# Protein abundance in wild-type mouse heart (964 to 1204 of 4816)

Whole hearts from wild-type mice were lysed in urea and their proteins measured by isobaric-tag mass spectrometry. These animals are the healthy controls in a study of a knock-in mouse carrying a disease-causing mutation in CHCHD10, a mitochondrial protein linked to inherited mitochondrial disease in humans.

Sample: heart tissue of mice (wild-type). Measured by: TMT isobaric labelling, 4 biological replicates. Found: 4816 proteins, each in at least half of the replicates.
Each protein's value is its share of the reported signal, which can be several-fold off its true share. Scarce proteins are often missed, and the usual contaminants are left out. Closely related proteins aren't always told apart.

964. Aspartyl aminopeptidase (Dnpep)  95 ppm
965. Phosphoglycerate mutase 1 (Pgam1)  94 ppm
966. Mitochondrial import inner membrane translocase subunit TIM16 (Pam16)  94 ppm
967. Endophilin-B1 (Sh3glb1)  94 ppm
968. Enoyl-[acyl-carrier-protein] reductase, mitochondrial (Mecr)  94 ppm
969. Septin-11 (Septin11)  94 ppm
970. ATP-dependent RNA helicase SUPV3L1, mitochondrial (Supv3l1)  94 ppm
971. Calpastatin (Cast)  94 ppm
972. 14-3-3 protein beta/alpha (Ywhab)  94 ppm
973. Macrophage mannose receptor 1 (Mrc1)  94 ppm
974. Integrin alpha-7 (Itga7)  93 ppm
975. Protein SGT1 homolog (Sugt1)  93 ppm
976. Microtubule-associated protein 1B (Map1b)  93 ppm
977. Cytosolic purine 5'-nucleotidase (Nt5c2)  93 ppm
978. Myosin-10 (Myh10)  93 ppm
979. Dolichyl-diphosphooligosaccharide--protein glycosyltransferase 48 kDa subunit (Ddost)  92 ppm
980. Small COPII coat GTPase SAR1A (Sar1a)  92 ppm
981. Dynamin-2 (Dnm2)  92 ppm
982. Microtubule-associated protein RP/EB family member 2 (Mapre2)  92 ppm
983. Calcyclin-binding protein (Cacybp)  92 ppm
984. Glucosidase 2 subunit beta (Prkcsh)  92 ppm
985. Small ribosomal subunit protein mS39 (Ptcd3)  92 ppm
986. Threonine--tRNA ligase 1, cytoplasmic (Tars1)  92 ppm
987. Myc box-dependent-interacting protein 1 (Bin1)  91 ppm
988. LIM and senescent cell antigen-like-containing domain protein 1 (Lims1)  91 ppm
989. Medium-chain acyl-CoA ligase ACSF2, mitochondrial (Acsf2)  91 ppm
990. Cytochrome b5 (Cyb5a)  91 ppm
991. Hydroxyacylglutathione hydrolase, mitochondrial (Hagh)  91 ppm
992. Ubiquitin-conjugating enzyme E2 variant 1 (Ube2v1)  91 ppm
993. Aldehyde dehydrogenase X, mitochondrial (Aldh1b1)  91 ppm
994. CB1 cannabinoid receptor-interacting protein 1 (Cnrip1)  91 ppm
995. Prefoldin subunit 2 (Pfdn2)  91 ppm
996. Protein SET (Set)  91 ppm
997. Large ribosomal subunit protein uL23 (Rpl23a)  90 ppm
998. Mitochondrial import receptor subunit TOM40 homolog (Tomm40)  90 ppm
999. Nucleoprotein TPR (Tpr)  90 ppm
1000. Succinate dehydrogenase cytochrome b560 subunit, mitochondrial (Sdhc)  90 ppm
1001. Sorcin (Sri)  90 ppm
1002. NAD(P)H dehydrogenase [quinone] 1 (Nqo1)  90 ppm
1003. High mobility group protein HMG-I/HMG-Y (Hmga1)  90 ppm
1004. Regulator of nonsense transcripts 1 (Upf1)  89 ppm
1005. Endonuclease G, mitochondrial (Endog)  89 ppm
1006. Claudin-11 (Cldn11)  89 ppm
1007. Ubiquitin-conjugating enzyme E2 L3 (Ube2l3)  89 ppm
1008. Large ribosomal subunit protein eL29 (Rpl29)  89 ppm
1009. Trifunctional purine biosynthetic protein adenosine-3 (Gart)  89 ppm
1010. Papilin (Papln)  89 ppm
1011. Ras GTPase-activating protein-binding protein 1 (G3bp1)  89 ppm
1012. Glutaminase kidney isoform, mitochondrial (Gls)  89 ppm
1013. Ferritin heavy chain (Fth1)  89 ppm
1014. Saccharopine dehydrogenase-like oxidoreductase (Sccpdh)  88 ppm
1015. Enoyl-CoA hydratase domain-containing protein 3, mitochondrial (Echdc3)  88 ppm
1016. Cullin-5 (Cul5)  88 ppm
1017. Cytosolic 5'-nucleotidase 3A (Nt5c3a)  88 ppm
1018. Mitogen-activated protein kinase 1 (Mapk1)  88 ppm
1019. Adenosine kinase (Adk)  88 ppm
1020. Polypyrimidine tract-binding protein 1 (Ptbp1)  88 ppm
1021. Palmdelphin (Palmd)  87 ppm
1022. Small glutamine-rich tetratricopeptide repeat-containing protein alpha (Sgta)  87 ppm
1023. H-2 class I histocompatibility antigen, D-B alpha chain (H2-D1)  87 ppm
1024. Large ribosomal subunit protein eL21 (Rpl21)  87 ppm
1025. Agrin (Agrn)  87 ppm
1026. STE20-like serine/threonine-protein kinase (Slk)  87 ppm
1027. AP-2 complex subunit beta (Ap2b1)  87 ppm
1028. ELAV-like protein 1 (Elavl1)  87 ppm
1029. Proteasome subunit beta type-6 (Psmb6)  86 ppm
1030. Protein MIX23 (Mix23)  86 ppm
1031. Succinate dehydrogenase [ubiquinone] cytochrome b small subunit, mitochondrial (Sdhd)  86 ppm
1032. Coronin-1A (Coro1a)  86 ppm
1033. Eukaryotic translation initiation factor 3 subunit E (Eif3e)  86 ppm
1034. Septin-2 (Septin2)  86 ppm
1035. Tubulin polymerization-promoting protein (Tppp)  86 ppm
1036. Mitochondrial import inner membrane translocase subunit TIM50 (Timm50)  86 ppm
1037. Serine/arginine-rich splicing factor 1 (Srsf1)  86 ppm
1038. Serine/threonine-protein phosphatase 2A 56 kDa regulatory subunit alpha isoform (Ppp2r5a)  86 ppm
1039. Ig gamma-3 chain C region (Ighg3)  86 ppm
1040. Angiotensin-converting enzyme (Ace)  86 ppm
1041. Gamma-synuclein (Sncg)  86 ppm
1042. Actin-related protein 2/3 complex subunit 4 (Arpc4)  86 ppm
1043. ATPase family gene 2 protein homolog A (Afg2a)  86 ppm
1044. Acyl-CoA dehydrogenase family member 11 (Acad11)  86 ppm
1045. Cytoplasmic dynein 1 intermediate chain 2 (Dync1i2)  85 ppm
1046. Asparagine--tRNA ligase, cytoplasmic (Nars1)  85 ppm
1047. Microtubule-associated protein 6 (Map6)  85 ppm
1048. Prolyl endopeptidase (Prep)  85 ppm
1049. Core histone macro-H2A.1 (Macroh2a1)  85 ppm
1050. Histone-binding protein RBBP7 (Rbbp7)  85 ppm
1051. CDGSH iron-sulfur domain-containing protein 3, mitochondrial (Cisd3)  85 ppm
1052. Heterochromatin protein 1-binding protein 3 (Hp1bp3)  85 ppm
1053. Hepatoma-derived growth factor (Hdgf)  85 ppm
1054. Adenylosuccinate lyase (Adsl)  85 ppm
1055. V-type proton ATPase subunit C 1 (Atp6v1c1)  85 ppm
1056. Transmembrane protein 65 (Tmem65)  85 ppm
1057. AP-2 complex subunit mu (Ap2m1)  85 ppm
1058. Ubiquitin carboxyl-terminal hydrolase 14 (Usp14)  84 ppm
1059. Septin-5 (Septin5)  84 ppm
1060. Ubiquitin carboxyl-terminal hydrolase 5 (Usp5)  84 ppm
1061. Sepiapterin reductase (Spr)  84 ppm
1062. Splicing factor 3B subunit 3 (Sf3b3)  84 ppm
1063. Heterogeneous nuclear ribonucleoprotein F (Hnrnpf)  84 ppm
1064. Early endosome antigen 1 (Eea1)  84 ppm
1065. Ribosome-releasing factor 2, mitochondrial (Gfm2)  84 ppm
1066. Eukaryotic peptide chain release factor subunit 1 (Etf1)  83 ppm
1067. Carboxylesterase 1C (Ces1c)  83 ppm
1068. UV excision repair protein RAD23 homolog B (Rad23b)  83 ppm
1069. Heterogeneous nuclear ribonucleoprotein A1 (Hnrnpa1)  83 ppm
1070. ATP-dependent clpX-like chaperone, mitochondrial (Clpx)  83 ppm
1071. ATP-dependent RNA helicase DHX29 (Dhx29)  83 ppm
1072. Mitochondrial coenzyme A transporter SLC25A42 (Slc25a42)  82 ppm
1073. Heat shock 70 kDa protein 1A (Hspa1a/Hspa1b)  82 ppm
1074. Microtubule-associated protein 1A (Map1a)  82 ppm
1075. Ras-related protein Ral-A (Rala)  82 ppm
1076. Small ribosomal subunit protein uS9m (Mrps9)  82 ppm
1077. AP-2 complex subunit alpha-1 (Ap2a1)  82 ppm
1078. Heat shock 70 kDa protein 12B (Hspa12b)  82 ppm
1079. Complexin-1 (Cplx1)  82 ppm
1080. NEDD8-conjugating enzyme Ubc12 (Ube2m)  82 ppm
1081. D-glutamate cyclase, mitochondrial (Dglucy)  82 ppm
1082. Eukaryotic translation initiation factor 3 subunit I (Eif3i)  82 ppm
1083. Ig gamma-1 chain C region secreted form (Ighg1)  81 ppm
1084. Eukaryotic translation initiation factor 5B (Eif5b)  81 ppm
1085. A-kinase anchor protein 12 (Akap12)  81 ppm
1086. Large ribosomal subunit protein uL6 (Rpl9)  81 ppm
1087. Palladin (Palld)  81 ppm
1088. Phospholipase A-2-activating protein (Plaa)  81 ppm
1089. Rho-related GTP-binding protein RhoB (Rhob)  81 ppm
1090. Mitochondrial amidoxime reducing component 2 (Mtarc2)  81 ppm
1091. Tubulin alpha-8 chain (Tuba8)  81 ppm
1092. Prostaglandin reductase 2 (Ptgr2)  81 ppm
1093. Diablo IAP-binding mitochondrial protein (Diablo)  80 ppm
1094. Methylmalonyl-CoA epimerase, mitochondrial (Mcee)  80 ppm
1095. BOS complex subunit NOMO1 (Nomo1)  80 ppm
1096. Stomatin-like protein 2, mitochondrial (Stoml2)  80 ppm
1097. NADH dehydrogenase [ubiquinone] 1 alpha subcomplex assembly factor 4 (Ndufaf4)  80 ppm
1098. Metaxin-1 (Mtx1)  80 ppm
1099. 5'-nucleotidase domain-containing protein 3 (Nt5dc3)  80 ppm
1100. Complement component C9 (C9)  79 ppm
1101. Serine protease HTRA2, mitochondrial (Htra2)  79 ppm
1102. Activator of 90 kDa heat shock protein ATPase homolog 1 (Ahsa1)  79 ppm
1103. Mitochondrial disaggregase (Clpb)  79 ppm
1104. RNA-binding protein with multiple splicing (Rbpms)  79 ppm
1105. Glutaredoxin-3 (Glrx3)  79 ppm
1106. Inhibitor of carbonic anhydrase (Inhca)  79 ppm
1107. 28 kDa heat- and acid-stable phosphoprotein (Pdap1)  79 ppm
1108. 26S proteasome non-ATPase regulatory subunit 14 (Psmd14)  79 ppm
1109. Adiponectin (Adipoq)  79 ppm
1110. Large ribosomal subunit protein eL33 (Rpl35a)  79 ppm
1111. Prenylcysteine oxidase 1 (Pcyox1)  79 ppm
1112. Proteasome adapter and scaffold protein ECM29 (Ecpas)  79 ppm
1113. G-rich sequence factor 1 (Grsf1)  78 ppm
1114. Probable cysteine--tRNA ligase, mitochondrial (Cars2)  77 ppm
1115. Splicing factor 3A subunit 1 (Sf3a1)  77 ppm
1116. Small ribosomal subunit protein eS24 (Rps24)  77 ppm
1117. Glucose-6-phosphate 1-dehydrogenase X (G6pdx)  77 ppm
1118. Coiled-coil-helix-coiled-coil-helix domain-containing protein 2 (Chchd2)  77 ppm
1119. Band 4.1-like protein 2 (Epb41l2)  77 ppm
1120. Serine beta-lactamase-like protein LACTB, mitochondrial (Lactb)  77 ppm
1121. aldose reductase (Akr1b10)  77 ppm
1122. Ras suppressor protein 1 (Rsu1)  77 ppm
1123. Myosin light polypeptide 6 (Myl6)  77 ppm
1124. Pre-mRNA-processing factor 19 (Prpf19)  77 ppm
1125. Mitochondrial inner membrane protein Mpv17 (Mpv17)  77 ppm
1126. Large ribosomal subunit protein eL37 (Rpl37)  76 ppm
1127. Twinfilin-2 (Twf2)  76 ppm
1128. NAD kinase 2, mitochondrial (Nadk2)  76 ppm
1129. Mitochondrial import receptor subunit TOM22 homolog (Tomm22)  76 ppm
1130. EF-hand domain-containing protein D2 (Efhd2)  76 ppm
1131. NADH-cytochrome b5 reductase 1 (Cyb5r1)  76 ppm
1132. Erlin-2 (Erlin2)  76 ppm
1133. ATP-dependent Clp protease proteolytic subunit, mitochondrial (Clpp)  76 ppm
1134. Alpha-methylacyl-CoA racemase (Amacr)  76 ppm
1135. Ras-related protein Rab-2A (Rab2a)  76 ppm
1136. Centromere protein V (Cenpv)  76 ppm
1137. ATP synthase F(0) complex subunit 8 (Mtatp8)  76 ppm
1138. Annexin A1 (Anxa1)  75 ppm
1139. Mitofusin-1 (Mfn1)  75 ppm
1140. COP9 signalosome complex subunit 4 (Cops4)  75 ppm
1141. DnaJ homolog subfamily B member 4 (Dnajb4)  75 ppm
1142. Growth factor receptor-bound protein 2 (Grb2)  75 ppm
1143. Myosin light chain 1/3, skeletal muscle isoform (Myl1)  75 ppm
1144. Glycerol-3-phosphate dehydrogenase 1-like protein (Gpd1l)  75 ppm
1145. F-actin-capping protein subunit alpha-1 (Capza1)  75 ppm
1146. NADH dehydrogenase [ubiquinone] 1 alpha subcomplex subunit 11 (Ndufa11)  75 ppm
1147. Chloride intracellular channel protein 4 (Clic4)  75 ppm
1148. Guanine deaminase (Gda)  74 ppm
1149. Alanine--tRNA ligase, cytoplasmic (Aars1)  74 ppm
1150. Natriuretic peptides A (Nppa)  74 ppm
1151. CTP synthase 1 (Ctps1)  74 ppm
1152. Protein-cysteine N-palmitoyltransferase HHAT-like protein (Hhatl)  74 ppm
1153. Serine/arginine-rich splicing factor 3 (Srsf3)  74 ppm
1154. Large ribosomal subunit protein eL38 (Rpl38)  74 ppm
1155. NAD-dependent protein deacetylase sirtuin-3 (Sirt3)  74 ppm
1156. Coatomer subunit delta (Arcn1)  74 ppm
1157. Dynactin subunit 3 (Dctn3)  73 ppm
1158. Cytosolic non-specific dipeptidase (Cndp2)  73 ppm
1159. Ubiquitin-protein ligase E3A (Ube3a)  73 ppm
1160. Probable leucine--tRNA ligase, mitochondrial (Lars2)  73 ppm
1161. Aldo-keto reductase family 1 member A1 (Akr1a1)  73 ppm
1162. Tropomodulin-3 (Tmod3)  73 ppm
1163. ATP-dependent (S)-NAD(P)H-hydrate dehydratase (Naxd)  73 ppm
1164. Poly(rC)-binding protein 2 (Pcbp2)  73 ppm
1165. Eukaryotic translation initiation factor 2 subunit 2 (Eif2s2)  73 ppm
1166. Glypican-1 (Gpc1)  72 ppm
1167. UMP-CMP kinase (Cmpk1)  72 ppm
1168. Monocarboxylate transporter 1 (Slc16a1)  72 ppm
1169. Glutathione S-transferase 3, mitochondrial (Mgst3)  72 ppm
1170. Mitochondrial intermediate peptidase (Mipep)  72 ppm
1171. Serine--tRNA ligase, cytoplasmic (Sars1)  72 ppm
1172. Tensin-1 (Tns1)  72 ppm
1173. Ras-related protein Rab-3A (Rab3a)  72 ppm
1174. COP9 signalosome complex subunit 3 (Cops3)  72 ppm
1175. Large ribosomal subunit protein mL37 (Mrpl37)  72 ppm
1176. NAD(P)H-hydrate epimerase (Naxe)  72 ppm
1177. Insulin-degrading enzyme (Ide)  72 ppm
1178. SRA stem-loop-interacting RNA-binding protein, mitochondrial (Slirp)  72 ppm
1179. Structural maintenance of chromosomes protein 1A (Smc1a)  71 ppm
1180. Calcium-binding protein 39 (Cab39)  71 ppm
1181. Sorting nexin-6 (Snx6)  71 ppm
1182. Small ribosomal subunit protein eS28 (Rps28)  71 ppm
1183. Probable aminopeptidase NPEPL1 (Npepl1)  71 ppm
1184. Cold shock domain-containing protein E1 (Csde1)  71 ppm
1185. Mitochondrial import inner membrane translocase subunit Tim13 (Timm13)  71 ppm
1186. Iron-sulfur cluster assembly factor IBA57, mitochondrial (Iba57)  71 ppm
1187. Endoplasmic reticulum resident protein 44 (Erp44)  71 ppm
1188. Glutathione S-transferase Mu 5 (Gstm5)  71 ppm
1189. Small ribosomal subunit protein uS9 (Rps16)  71 ppm
1190. Acyl-CoA dehydrogenase family member 10 (Acad10)  71 ppm
1191. Large ribosomal subunit protein eL30 (Rpl30)  71 ppm
1192. Vesicle-associated membrane protein-associated protein A (Vapa)  70 ppm
1193. Glyoxylate reductase/hydroxypyruvate reductase (Grhpr)  70 ppm
1194. NAD-dependent protein deacetylase sirtuin-2 (Sirt2)  70 ppm
1195. Sorting nexin-2 (Snx2)  70 ppm
1196. Threonine--tRNA ligase, mitochondrial (Tars2)  70 ppm
1197. FAD-linked sulfhydryl oxidase ALR (Gfer)  70 ppm
1198. SH3 domain-binding glutamic acid-rich-like protein 3 (Sh3bgrl3)  70 ppm
1199. Glyoxalase domain-containing protein 4 (Glod4)  70 ppm
1200. von Willebrand factor A domain-containing protein 5A (Vwa5a)  70 ppm
1201. Amphiphysin (Amph)  70 ppm
1202. Disks large homolog 1 (Dlg1)  70 ppm
1203. Target of Myb1 membrane trafficking protein (Tom1)  70 ppm
1204. Thiosulfate sulfurtransferase (Tst)  69 ppm